## A0A0D9RBR0 – Large ribosomal subunit protein uL23m, Chlorocebus sabaeus

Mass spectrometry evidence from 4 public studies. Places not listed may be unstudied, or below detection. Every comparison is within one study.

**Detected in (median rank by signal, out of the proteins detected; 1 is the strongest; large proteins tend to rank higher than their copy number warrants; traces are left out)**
- COS-7 cells — #1500 of 7900 (1 study)
- Vero E6 cells (Chlorocebus sabaeus with Severe acute respiratory syndrome coronavirus 2) — #1900 of 4400 (3 studies, 1900 to 3100)
- Vero E6 cells — #2300 of 5100 (2 studies, 1400 to 3200)